TG 16:0_18:1_22:6;O

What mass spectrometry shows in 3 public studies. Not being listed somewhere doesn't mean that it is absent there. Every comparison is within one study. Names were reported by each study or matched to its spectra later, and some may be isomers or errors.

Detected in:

- liver (Mus musculus)  2 studies
- adipose tissue (Mus musculus)  1 study
- liver tumor (Mus musculus)  1 study

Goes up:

- liver of female fat-1 transgenic mice fed a high-fat diet; ethanol binge (5 g/kg, 9 h) vs saline, fat-1 mice on a high-fat diet: 4.9× (n=7)